Title: Cyb5a (Cytochrome b5), Rattus norvegicus [P00173]

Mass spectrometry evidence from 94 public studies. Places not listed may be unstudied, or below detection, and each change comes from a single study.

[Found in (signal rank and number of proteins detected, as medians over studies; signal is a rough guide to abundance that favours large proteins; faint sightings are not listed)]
primary hepatocytes — #45 of 2200 (1 study)
liver — #75 of 3300 (13 studies, middle half 34 to 110)
kidney tubules — #110 of 5900 (1 study)
glomerulus — #120 of 6200 (1 study)
kidney — #210 of 4000 (6 studies, 160 to 360)
NR8383 macrophages — #120 of 1300 (1 study)
NR8383 cells — #210 of 3700 (2 studies, 140 to 270)
lung — #290 of 5100 (3 studies, 120 to 410)
spleen — #400 of 2600 (1 study)
spinal cord — #680 of 5500 (4 studies, 470 to 2000)
trigeminal ganglion — #680 of 4800 (1 study)
colon — #430 of 1800 (1 study)
prostate — #640 of 3900 (1 study)
atrial cardiomyocytes — #740 of 4400 (1 study)
INS-1 cells — #800 of 5000 (1 study)
cerebrospinal fluid — #360 of 990 (1 study)
liver microtissues — #350 of 880 (1 study)
cerebral cortex — #740 of 3900 (1 study)
blood — #440 of 1400 (1 study)
left ventricle — #930 of 5400 (1 study)
INS-1 832/13 cells — #760 of 3200 (1 study)
astrocytes — #820 of 3700 (1 study)
skeletal muscle — #700 of 2600 (2 studies, 570 to 840)
right atrium — #1000 of 5700 (1 study)
right ventricle — #780 of 3200 (2 studies, 580 to 980)
cerebellar white matter — #1000 of 4900 (1 study)
muscle — #580 of 1400 (1 study)
left atrium — #1200 of 5600 (1 study)
cerebellum molecular layer — #1200 of 5100 (1 study)
bone marrow mesenchymal stromal cells — #1400 of 7300 (1 study)
INS-1E cells — #1300 of 6300 (2 studies, 1000 to 1600)
periodontal ligament — #410 of 600 (1 study)
heart — #1100 of 4000 (11 studies, middle half 650 to 1300)
heart left ventricle — #1100 of 3300 (4 studies, 920 to 1600)
ovary — #960 of 2400 (1 study)
brain — #1100 of 3100 (6 studies, 510 to 1500)
cortical neurons — #1400 of 4700 (1 study)
testis — #1200 of 3000 (4 studies, 560 to 2300)
cochlea — #980 of 2000 (1 study)
submandibular gland — #1500 of 4700 (1 study)
cardiomyocytes — #1400 of 3500 (4 studies, 810 to 3400)
hippocampus — #1700 of 5200 (6 studies, 670 to 3400)
visual cortex — #1000 of 1900 (1 study)
medial amygdala — #1700 of 4500 (1 study)
nucleus accumbens — #1900 of 5900 (2 studies, 1200 to 2700)
primitive heart tube — #2200 of 7100 (1 study)
heart ventricle — #1200 of 2100 (1 study)
heart primordium — #2300 of 7200 (1 study)
lateral septum — #1700 of 3800 (1 study)
medial prefrontal cortex — #1900 of 4500 (1 study)
thymus — #1700 of 3800 (1 study)
cardiac fibroblasts — #1600 of 2800 (1 study)
frontal cortex — #2300 of 5800 (2 studies, 690 to 3900)
neocortex — #1800 of 3300 (1 study)
oligodendrocyte precursor cells — #1900 of 3400 (1 study)
RCS cells — #2000 of 3400 (1 study)
Sertoli cells — #2400 of 4400 (1 study)
neurointermediate lobe of pituitary — #3500 of 7400 (2 studies, 2800 to 4100)
cultured neuronal cells — #3500 of 6300 (1 study)
R28 cells — #2900 of 4200 (1 study)

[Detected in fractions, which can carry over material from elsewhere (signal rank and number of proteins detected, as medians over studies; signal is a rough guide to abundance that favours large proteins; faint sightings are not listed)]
liver, microsomes — #24 of 5400 (1 study)
precision-cut lung slices, culture medium — #55 of 220 (1 study)
primary hepatocytes, culture medium — #150 of 720 (1 study)
INS-1E cells, membranes — #650 of 9300 (1 study)
brain, synaptic vesicles — #390 of 3200 (1 study)
INS-1E cells, nucleus — #2400 of 9300 (1 study)

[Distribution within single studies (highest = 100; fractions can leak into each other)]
liver 100, kidney 17, lung 9, spleen 5, down to testis 1
kidney 100, lung 58, skeletal muscle 28, testis 7
liver 100, kidney 20, brain 3, testis 2
fractions of INS-1E cells: membranes 100, whole 41, nucleus 21, cytoplasm 1

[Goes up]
heart tissue of rats; myocardial infarction vs sham operation, 15 days after operation: 1.5× (n=3)

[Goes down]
liver of male Sprague-Dawley rats; pork protein diet vs casein diet: 1.7× (n=10)

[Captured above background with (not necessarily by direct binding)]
streptavidin pull-downs of pacSph-labelled sphingolipid-protein complexes from Sgpl1-knockout rat Ins1E cells; UV crosslinking vs no UV, after pacSph labelling: 9.4× (n=4, technical repeats)

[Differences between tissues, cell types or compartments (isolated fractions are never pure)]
Rattus norvegicus; brain vs liver: 32× lower (n=3)
Rattus norvegicus; C6 glioma cells vs astrocytes: 1.6× lower (n=11)
Rattus norvegicus INS-1E cells; cytoplasm vs total lysate: 28× lower (n=3)
Rattus norvegicus INS-1E cells; membrane fraction vs total lysate: 2× higher (n=3)
Rattus norvegicus INS-1E cells; nucleus vs total lysate: 1.7× lower (n=3)
Rattus norvegicus; kidney vs lung: 2.2× higher (n=8, technical repeats)
Rattus norvegicus; kidney vs liver: 5.4× lower (n=3)
Rattus norvegicus; liver vs brain: 51× higher (n=8, technical repeats)
Rattus norvegicus; lung vs kidney: 1.8× lower (n=4)
Rattus norvegicus; skeletal muscle vs liver, both fresh frozen: 32× lower (n=4)
Rattus norvegicus; leg muscle vs kidney: 3.3× lower (n=4)
Rattus norvegicus; testis vs liver, both fresh frozen: 79× lower (n=4)
Rattus norvegicus; testis vs kidney: 13× lower (n=4)
Rattus norvegicus; testis vs liver: 24× lower (n=3)